Title: MSJ1.22, fructose-bisphosphatase, Arabidopsis thaliana

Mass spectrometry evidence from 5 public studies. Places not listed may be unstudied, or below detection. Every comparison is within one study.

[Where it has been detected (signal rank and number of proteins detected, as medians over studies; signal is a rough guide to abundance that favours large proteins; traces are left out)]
- seedling — rank 2900 of 5300 (2 studies, 2500 to 3300)
- whole plant — rank 5000 of 10000 (1 study)
- seed — rank 4400 of 7800 (1 study)

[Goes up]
- seeds of Arabidopsis thaliana accession Cvi-0 vs seeds of Arabidopsis thaliana accession Col-0; Cvi-0 vs Col-0, imbibed seeds, polysomal fraction: 2.6-fold (n=3)